# Electron transfer flavoprotein subunit beta (etfB), Pseudomonas aeruginosa [Q9HZP6]

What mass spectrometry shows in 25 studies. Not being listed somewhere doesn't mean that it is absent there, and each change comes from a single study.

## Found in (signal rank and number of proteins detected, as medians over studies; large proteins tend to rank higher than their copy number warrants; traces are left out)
  intracellular in epithelial cells (Pseudomonas aeruginosa with Homo sapiens); rank 87 of 4200 (1 study)
  cultured cells; rank 68 of 2300 (18 studies, middle half 40 to 80)
  cultured cells (Pseudomonas aeruginosa with Pseudomonas phage WCHPA-P1); rank 87 of 3400 (1 study)
  cultured cells (Pseudomonas aeruginosa with Pseudomonas phage phiKZ); rank 100 of 3000 (2 studies, 66 to 140)
  cultured cells (Pseudomonas aeruginosa with Achromobacter xylosoxidans); rank 62 of 840 (1 study)
  pellicle biofilm; rank 360 of 1800 (1 study)

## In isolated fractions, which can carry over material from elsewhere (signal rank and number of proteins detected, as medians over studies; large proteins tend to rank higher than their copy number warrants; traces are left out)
  cultured cells, cell surface; rank 33 of 930 (1 study)
  cultured cells, membranes; rank 96 of 3600 (1 study)
  cultured cells, culture medium (Pseudomonas aeruginosa with Achromobacter xylosoxidans); rank 31 of 300 (1 study)
  cultured cells, soluble fraction; rank 99 of 2200 (1 study)
  cultured cells, polyphosphate granule-enriched pellet; rank 150 of 720 (1 study)
  cultured cells, extracellular vesicles; rank 390 of 1800 (1 study)

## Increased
  oxaborole-resistant mutant 11 vs wild type — Pseudomonas aeruginosa cultured in LB medium to early stationary phase — 1.5× (n=4)
  nutrient-replete growth vs 48 h nitrogen starvation — Pseudomonas aeruginosa UCBPP-PA14 cells in MOPS minimal medium — 1.9× (n=4)

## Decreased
  carbenicillin (4 h) vs untreated 4 h control — Pseudomonas aeruginosa clinical isolate LESB58 grown in cation-adjusted Mueller-Hinton broth — 1.7× (n=4)

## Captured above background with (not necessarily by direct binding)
  heme probe IW02 vs DMSO — probe-labelled, biotin-enriched proteins from Pseudomonas aeruginosa PAO1 cells — 4.7× (n=4)